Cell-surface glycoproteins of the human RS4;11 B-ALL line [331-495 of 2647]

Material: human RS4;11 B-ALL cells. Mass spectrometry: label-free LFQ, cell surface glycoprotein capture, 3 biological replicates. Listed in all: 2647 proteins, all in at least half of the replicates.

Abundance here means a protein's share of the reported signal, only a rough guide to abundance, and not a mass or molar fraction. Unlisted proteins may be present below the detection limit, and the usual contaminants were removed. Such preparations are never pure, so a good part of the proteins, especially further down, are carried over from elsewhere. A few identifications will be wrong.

| Gene name | Accession | Protein name | Abundance (%) | Seen in | Annotated in |
| --- | --- | --- | --- | --- | --- |
| IFI16 | Q16666 | Gamma-interferon-inducible protein 16 | 0.045 | 3/3 | nucleus and cytoplasm |
| NOMO2/NOMO3 | Q5JPE7 | BOS complex subunit NOMO2 | 0.044 | 3/3 | endoplasmic reticulum |
| TPR | P12270 | Nucleoprotein TPR | 0.044 | 3/3 | nucleus and nuclear pore complex |
| SFPQ | P23246 | Splicing factor, proline- and glutamine-rich | 0.044 | 3/3 | nucleus and cytoplasm |
| TECR | Q9NZ01 | Very-long-chain enoyl-CoA reductase | 0.044 | 3/3 | endoplasmic reticulum |
| KPNB1 | Q14974 | Importin subunit beta-1 | 0.043 | 3/3 | cytoplasm and nucleus |
| RPL10A | P62906 | Large ribosomal subunit protein uL1 | 0.043 | 3/3 | cytoplasm |
| NDUFA9 | Q16795 | NADH dehydrogenase [ubiquinone] 1 alpha subcomplex subunit 9, mitochondrial | 0.043 | 3/3 | mitochondrion |
| SERINC5 | Q86VE9 | Serine incorporator 5 | 0.043 | 3/3 | cell membrane and cytoplasm |
| RBM14 | Q96PK6 | RNA-binding protein 14 | 0.043 | 3/3 | nucleus and nucleolus |
| RPS4X | P62701 | Small ribosomal subunit protein eS4, X isoform | 0.043 | 3/3 | cytoplasm and nucleus |
| RPL14 | P50914 | Large ribosomal subunit protein eL14 | 0.042 | 3/3 | cytoplasm |
| MYO18A | Q92614 | Unconventional myosin-XVIIIa | 0.042 | 3/3 | Golgi and cytoplasm |
| PDHB | P11177 | Pyruvate dehydrogenase E1 component subunit beta, mitochondrial | 0.042 | 3/3 | mitochondrion |
| GTPBP4 | Q9BZE4 | GTP-binding protein 4 | 0.042 | 3/3 | nucleus and nucleolus |
| HNRNPA0 | Q13151 | Heterogeneous nuclear ribonucleoprotein A0 | 0.041 | 3/3 | nucleus |
| DLST | P36957 | Dihydrolipoyllysine-residue succinyltransferase component of 2-oxoglutarate dehydrogenase complex, mitochondrial | 0.041 | 3/3 | mitochondrion and nucleus |
| SNRPD3 | P62318 | Small nuclear ribonucleoprotein Sm D3 | 0.041 | 3/3 | cytoplasm and cytosol |
| UQCRC1 | P31930 | Cytochrome b-c1 complex subunit 1, mitochondrial | 0.041 | 3/3 | mitochondrion |
| DDX3X/DDX3Y | O00571 | ATP-dependent RNA helicase DDX3X | 0.041 | 3/3 | cell membrane and nucleus |
| M6PR | P20645 | Cation-dependent mannose-6-phosphate receptor | 0.041 | 3/3 | lysosome |
| UHRF1 | Q96T88 | E3 ubiquitin-protein ligase UHRF1 | 0.04 | 3/3 | nucleus |
| H2BC21/H2BC3/H2BC17/… | Q16778 | Histone H2B type 2-E | 0.04 | 3/3 | nucleus and chromosome |
| CKAP4 | Q07065 | Cytoskeleton-associated protein 4 | 0.04 | 3/3 | endoplasmic reticulum and cell membrane |
| SYNCRIP | O60506 | Heterogeneous nuclear ribonucleoprotein Q | 0.04 | 3/3 | cytoplasm and microsome |
| COPA | P53621 | Coatomer subunit alpha | 0.04 | 3/3 | cytoplasm and Golgi |
| PTPRJ | Q12913 | Receptor-type tyrosine-protein phosphatase eta | 0.04 | 3/3 | cell membrane and cell projection |
| PFKP | Q01813 | ATP-dependent 6-phosphofructokinase, platelet type | 0.04 | 3/3 | cytoplasm |
| RBM39 | Q14498 | RNA-binding protein 39 | 0.04 | 3/3 | nucleus |
| ILF3 | Q12906 | Interleukin enhancer-binding factor 3 | 0.04 | 3/3 | nucleus and nucleolus |
| RPL12 | P30050 | Large ribosomal subunit protein uL11 | 0.04 | 3/3 | cytoplasm |
| CD53 | P19397 | Leukocyte surface antigen CD53 | 0.039 | 3/3 | cell membrane and cell junction |
| MCM4 | P33991 | DNA replication licensing factor MCM4 | 0.039 | 3/3 | nucleus and chromosome |
| PRPF19 | Q9UMS4 | Pre-mRNA-processing factor 19 | 0.039 | 3/3 | nucleus and nucleoplasm |
| KIF1B | O60333 | Kinesin-like protein KIF1B | 0.039 | 2/3 | cytoplasm and cytoskeleton |
| ADGRE5 | P48960 | Adhesion G protein-coupled receptor E5 | 0.039 | 3/3 | cell membrane and secreted |
| GNL3 | Q9BVP2 | Guanine nucleotide-binding protein-like 3 | 0.039 | 3/3 | nucleus and nucleolus |
| CELSR2 | Q9HCU4 | Cadherin EGF LAG seven-pass G-type receptor 2 | 0.039 | 3/3 | cell membrane |
| NRP2 | O60462 | Neuropilin-2 | 0.039 | 3/3 | membrane and secreted |
| YWHAQ | P27348 | 14-3-3 protein theta | 0.038 | 3/3 | cytoplasm |
| ABCE1 | P61221 | ATP-binding cassette sub-family E member 1 | 0.038 | 3/3 | cytoplasm and mitochondrion |
| ATP5MG | O75964 | ATP synthase F(0) complex subunit g, mitochondrial | 0.038 | 3/3 | mitochondrion |
| DDX24 | Q9GZR7 | ATP-dependent RNA helicase DDX24 | 0.038 | 3/3 | cytoplasm and nucleus |
| TUBB3 | Q13509 | Tubulin beta-3 chain | 0.038 | 3/3 | cytoplasm and cytoskeleton |
| HSD17B12 | Q53GQ0 | Very-long-chain 3-oxoacyl-CoA reductase | 0.038 | 3/3 | endoplasmic reticulum |
| SNRPD1 | P62314 | Small nuclear ribonucleoprotein Sm D1 | 0.038 | 3/3 | cytoplasm and cytosol |
| USP34 | Q70CQ2 | Ubiquitin carboxyl-terminal hydrolase 34 | 0.038 | 2/3 |  |
| SLC20A1 | Q8WUM9 | Sodium-dependent phosphate transporter 1 | 0.038 | 3/3 | cell membrane |
| SLC9A1 | P19634 | Sodium/hydrogen exchanger 1 | 0.038 | 3/3 | cell membrane and basolateral cell membrane |
| STOML2 | Q9UJZ1 | Stomatin-like protein 2, mitochondrial | 0.037 | 3/3 | cell membrane and mitochondrion |
| RBM25 | P49756 | RNA-binding protein 25 | 0.037 | 3/3 | nucleus and cytoplasm |
| HSPE1 | P61604 | 10 kDa heat shock protein, mitochondrial | 0.037 | 3/3 | mitochondrion |
| GTF2I | P78347 | General transcription factor II-I | 0.037 | 3/3 | cytoplasm and nucleus |
| MTCH2 | Q9Y6C9 | Mitochondrial carrier homolog 2 | 0.037 | 3/3 | mitochondrion |
| SLC7A3 | Q8WY07 | Cationic amino acid transporter 3 | 0.037 | 3/3 | cell membrane |
| SEMA4D | Q92854 | Semaphorin-4D | 0.037 | 3/3 | cell membrane |
| PDCD11 | Q14690 | Protein RRP5 homolog | 0.036 | 3/3 | nucleus and nucleolus |
| FARSA | Q9Y285 | Phenylalanine--tRNA ligase alpha subunit | 0.036 | 3/3 | cytoplasm |
| BCAM | P50895 | Basal cell adhesion molecule | 0.036 | 3/3 | cell membrane |
| ROR1 | Q01973 | Inactive tyrosine-protein kinase transmembrane receptor ROR1 | 0.036 | 3/3 | membrane and cell projection |
| RAC2 | P15153 | Ras-related C3 botulinum toxin substrate 2 | 0.036 | 3/3 | cytoplasm |
| ADNP | Q9H2P0 | Activity-dependent neuroprotector homeobox protein | 0.036 | 3/3 | nucleus and chromosome |
| DDOST | P39656 | Dolichyl-diphosphooligosaccharide--protein glycosyltransferase 48 kDa subunit | 0.036 | 3/3 | endoplasmic reticulum |
| TM9SF3 | Q9HD45 | Transmembrane 9 superfamily member 3 | 0.035 | 3/3 | membrane |
| SMC3 | Q9UQE7 | Structural maintenance of chromosomes protein 3 | 0.035 | 3/3 | nucleus and chromosome |
| ECH1 | Q13011 | Delta(3,5)-Delta(2,4)-dienoyl-CoA isomerase, mitochondrial | 0.035 | 3/3 | mitochondrion and peroxisome |
| GCN1 | Q92616 | Stalled ribosome sensor GCN1 | 0.035 | 3/3 | cytoplasm |
| MYH10 | P35580 | Myosin-10 | 0.035 | 3/3 | cell projection and lamellipodium |
| TRMT10C | Q7L0Y3 | tRNA methyltransferase 10 homolog C | 0.035 | 3/3 | mitochondrion |
| HNRNPUL1 | Q9BUJ2 | Heterogeneous nuclear ribonucleoprotein U-like protein 1 | 0.035 | 3/3 | nucleus |
| ADCY6 | O43306 | Adenylate cyclase type 6 | 0.035 | 3/3 | cell membrane and cell projection |
| SLC38A2 | Q96QD8 | Sodium-coupled neutral amino acid symporter 2 | 0.035 | 3/3 | cell membrane |
| RARS1 | P54136 | Arginine--tRNA ligase, cytoplasmic | 0.035 | 3/3 | cytoplasm and cytosol |
| RPL8 | P62917 | Large ribosomal subunit protein uL2 | 0.035 | 3/3 | cytoplasm |
| SLC16A1 | P53985 | Monocarboxylate transporter 1 | 0.035 | 3/3 | cell membrane and basolateral cell membrane |
| ZNF512 | Q96ME7 | Zinc finger protein 512 | 0.035 | 3/3 | nucleus |
| FAM234A | Q9H0X4 | Protein FAM234A | 0.035 | 3/3 | membrane |
| IGSF3 | O75054 | Immunoglobulin superfamily member 3 | 0.034 | 3/3 | membrane |
| L1CAM | P32004 | Neural cell adhesion molecule L1 | 0.034 | 3/3 | cell membrane and cell projection |
| HLA-C | P10321 | HLA class I histocompatibility antigen, C alpha chain | 0.034 | 3/3 | cell membrane and endoplasmic reticulum |
| PCDH9 | Q9HC56 | Protocadherin-9 | 0.034 | 3/3 | cell membrane |
| RPL15 | P61313 | Large ribosomal subunit protein eL15 | 0.034 | 3/3 | cytoplasm |
| CSE1L | P55060 | Exportin-2 | 0.034 | 3/3 | cytoplasm and nucleus |
| CD72 | P21854 | B-cell differentiation antigen CD72 | 0.034 | 3/3 | membrane |
| NOC3L | Q8WTT2 | Nucleolar complex protein 3 homolog | 0.034 | 3/3 | nucleus and nucleolus |
| RPS18 | P62269 | Small ribosomal subunit protein uS13 | 0.034 | 3/3 | cytoplasm |
| PCBP2 | Q15366 | Poly(rC)-binding protein 2 | 0.034 | 3/3 | nucleus and cytoplasm |
| MDH2 | P40926 | Malate dehydrogenase, mitochondrial | 0.034 | 3/3 | mitochondrion |
| PECAM1 | P16284 | Platelet endothelial cell adhesion molecule | 0.034 | 3/3 | cell membrane and membrane raft |
| ALDH18A1 | P54886 | Delta-1-pyrroline-5-carboxylate synthase | 0.033 | 3/3 | mitochondrion |
| CCT4 | P50991 | T-complex protein 1 subunit delta | 0.033 | 3/3 | cytoplasm and melanosome |
| RPL27 | P61353 | Large ribosomal subunit protein eL27 | 0.033 | 3/3 | cytoplasm and cytosol |
| PELP1 | Q8IZL8 | Proline-, glutamic acid- and leucine-rich protein 1 | 0.033 | 3/3 | nucleus and nucleolus |
| CD151 | P48509 | CD151 antigen | 0.033 | 3/3 | cell membrane |
| CCT2 | P78371 | T-complex protein 1 subunit beta | 0.033 | 3/3 | cytoplasm |
| GCDH | Q92947 | Glutaryl-CoA dehydrogenase, mitochondrial | 0.033 | 3/3 | mitochondrion |
| TUBA1A | Q71U36 | Tubulin alpha-1A chain | 0.033 | 3/3 | cytoplasm and cytoskeleton |
| CD70 | P32970 | CD70 antigen | 0.033 | 3/3 | cell membrane |
| LMAN2 | Q12907 | Vesicular integral-membrane protein VIP36 | 0.032 | 3/3 | endoplasmic reticulum and Golgi |
| RBBP4 | Q09028 | Histone-binding protein RBBP4 | 0.032 | 3/3 | nucleus and chromosome |
| NUP214 | P35658 | Nuclear pore complex protein Nup214 | 0.032 | 3/3 | nucleus and nuclear pore complex |
| VARS1 | P26640 | Valine--tRNA ligase | 0.032 | 3/3 |  |
| SLC19A1 | P41440 | Reduced folate transporter | 0.032 | 3/3 | cell membrane and apical cell membrane |
| PODXL | O00592 | Podocalyxin | 0.032 | 3/3 | apical cell membrane and cell projection |
| AFG3L2 | Q9Y4W6 | Mitochondrial inner membrane m-AAA protease component AFG3L2 | 0.032 | 3/3 | mitochondrion |
| NUP133 | Q8WUM0 | Nuclear pore complex protein Nup133 | 0.032 | 3/3 | nucleus and nuclear pore complex |
| MFGE8 | Q08431 | Lactadherin | 0.032 | 3/3 | membrane and secreted |
| CYC1 | P08574 | Cytochrome c1, heme protein, mitochondrial | 0.032 | 3/3 | mitochondrion |
| SCARB2 | Q14108 | Lysosome membrane protein 2 | 0.032 | 3/3 | lysosome |
| CD55 | P08174 | Complement decay-accelerating factor | 0.032 | 3/3 | cell membrane and secreted |
| LARS1 | Q9P2J5 | Leucine--tRNA ligase, cytoplasmic | 0.032 | 3/3 | cytoplasm |
| SMC1A | Q14683 | Structural maintenance of chromosomes protein 1A | 0.032 | 3/3 | nucleus and chromosome |
| SIT1 | Q9Y3P8 | Signaling threshold-regulating transmembrane adapter 1 | 0.032 | 3/3 | cell membrane |
| CTPS1 | P17812 | CTP synthase 1 | 0.031 | 3/3 | cytoplasm and cytosol |
| MCM6 | Q14566 | DNA replication licensing factor MCM6 | 0.031 | 3/3 | nucleus and chromosome |
| SUPT16H | Q9Y5B9 | FACT complex subunit SPT16 | 0.031 | 3/3 | nucleus and chromosome |
| BMPR2 | Q13873 | Bone morphogenetic protein receptor type-2 | 0.031 | 3/3 | cell membrane |
| PRPF40A | O75400 | Pre-mRNA-processing factor 40 homolog A | 0.031 | 3/3 | nucleus |
| LMAN1 | P49257 | Protein ERGIC-53 | 0.031 | 3/3 | endoplasmic reticulum and Golgi |
| PPP2CA/PPP2CB | P67775 | Serine/threonine-protein phosphatase 2A catalytic subunit alpha isoform | 0.031 | 3/3 | cytoplasm and nucleus |
| TRPV2 | Q9Y5S1 | Transient receptor potential cation channel subfamily V member 2 | 0.031 | 3/3 | cell membrane and cytoplasm |
| PTPN6 | P29350 | Tyrosine-protein phosphatase non-receptor type 6 | 0.031 | 3/3 | cytoplasm and nucleus |
| NUP155 | O75694 | Nuclear pore complex protein Nup155 | 0.031 | 3/3 | nucleus and nuclear pore complex |
| ACO2 | Q99798 | Aconitate hydratase, mitochondrial | 0.031 | 3/3 | mitochondrion |
| PDS5B | Q9NTI5 | Sister chromatid cohesion protein PDS5 homolog B | 0.03 | 3/3 | nucleus |
| PCK2 | Q16822 | Phosphoenolpyruvate carboxykinase [GTP], mitochondrial | 0.03 | 3/3 | mitochondrion |
| SEH1L | Q96EE3 | Nucleoporin SEH1 | 0.03 | 3/3 | chromosome and centromere |
| EBF1/EBF3 | Q9UH73 | Transcription factor COE1 | 0.03 | 3/3 | nucleus |
| CD74 | P04233 | HLA class II histocompatibility antigen gamma chain | 0.03 | 3/3 | cell membrane and endoplasmic reticulum |
| ADAR | P55265 | Double-stranded RNA-specific adenosine deaminase | 0.03 | 3/3 | cytoplasm and nucleus |
| EIF3A | Q14152 | Eukaryotic translation initiation factor 3 subunit A | 0.03 | 3/3 | cytoplasm |
| RPS7 | P62081 | Small ribosomal subunit protein eS7 | 0.03 | 3/3 | cytoplasm and cytoskeleton |
| SRSF7 | Q16629 | Serine/arginine-rich splicing factor 7 | 0.03 | 3/3 | nucleus and cytoplasm |
| SPINT1 | O43278 | Kunitz-type protease inhibitor 1 | 0.03 | 3/3 | secreted and cytoplasm |
| NOTCH1 | P46531 | Neurogenic locus notch homolog protein 1 | 0.03 | 3/3 | cell membrane and late endosome membrane |
| CAPN1 | P07384 | Calpain-1 catalytic subunit | 0.029 | 3/3 | cytoplasm and cell membrane |
| NUP160 | Q12769 | Nuclear pore complex protein Nup160 | 0.029 | 3/3 | nucleus and nuclear pore complex |
| SEC61A1 | P61619 | Protein transport protein Sec61 subunit alpha isoform 1 | 0.029 | 3/3 | endoplasmic reticulum |
| CCT8 | P50990 | T-complex protein 1 subunit theta | 0.029 | 3/3 | cytoplasm and cytoskeleton |
| HP1BP3 | Q5SSJ5 | Heterochromatin protein 1-binding protein 3 | 0.029 | 3/3 | nucleus and chromosome |
| SLC12A6 | Q9UHW9 | Solute carrier family 12 member 6 | 0.029 | 3/3 | cell membrane and basolateral cell membrane |
| CD96 | P40200 | T-cell surface protein tactile | 0.029 | 3/3 | membrane |
| SMARCA4 | P51532 | SWI/SNF-related matrix-associated actin-dependent regulator of chromatin subfamily A member 4 | 0.029 | 3/3 | nucleus |
| SAFB | Q15424 | Scaffold attachment factor B1 | 0.029 | 3/3 | nucleus |
| GGH | Q92820 | Gamma-glutamyl hydrolase | 0.029 | 3/3 | secreted and extracellular space |
| DDX54 | Q8TDD1 | ATP-dependent RNA helicase DDX54 | 0.029 | 3/3 | nucleus and nucleolus |
| SPG7 | Q9UQ90 | Mitochondrial inner membrane m-AAA protease component paraplegin | 0.029 | 3/3 | mitochondrion |
| RAB14 | P61106 | Ras-related protein Rab-14 | 0.029 | 3/3 | recycling endosome and early endosome membrane |
| FAM171A1 | Q5VUB5 | Protein FAM171A1 | 0.029 | 3/3 | cell membrane |
| GNB1 | P62873 | Guanine nucleotide-binding protein G(I)/G(S)/G(T) subunit beta-1 | 0.029 | 3/3 |  |
| NIPSNAP1 | Q9BPW8 | Protein NipSnap homolog 1 | 0.029 | 3/3 | mitochondrion |
| RFC5 | P40937 | Replication factor C subunit 5 | 0.029 | 3/3 | nucleus |
| SLC25A12 | O75746 | Electrogenic aspartate/glutamate antiporter SLC25A12, mitochondrial | 0.029 | 3/3 | mitochondrion |
| BTN2A1 | Q7KYR7 | Butyrophilin subfamily 2 member A1 | 0.029 | 3/3 | membrane |
| PXDN | Q92626 | Peroxidasin homolog | 0.028 | 3/3 | secreted and extracellular space |
| TMEM33 | P57088 | Transmembrane protein 33 | 0.028 | 3/3 | endoplasmic reticulum and melanosome |
| VPS13C | Q709C8 | Intermembrane lipid transfer protein VPS13C | 0.028 | 3/3 | mitochondrion and lipid droplet |
| SSRP1 | Q08945 | FACT complex subunit SSRP1 | 0.028 | 3/3 | nucleus and nucleolus |
| RPL34 | P49207 | Large ribosomal subunit protein eL34 | 0.028 | 3/3 | cytoplasm and cytosol |
| NDUFS3 | O75489 | NADH dehydrogenase [ubiquinone] iron-sulfur protein 3, mitochondrial | 0.028 | 3/3 | mitochondrion |
| SON | P18583 | Protein SON | 0.028 | 3/3 | nucleus |
| TMEM132A | Q24JP5 | Transmembrane protein 132A | 0.028 | 3/3 | Golgi and endoplasmic reticulum |
| NUP107 | P57740 | Nuclear pore complex protein Nup107 | 0.028 | 3/3 | nucleus and nuclear pore complex |
| VDAC1 | P21796 | Non-selective voltage-gated ion channel VDAC1 | 0.028 | 3/3 | mitochondrion and cell membrane |
| LAMP2 | P13473 | Lysosome-associated membrane glycoprotein 2 | 0.028 | 3/3 | lysosome and endosome membrane |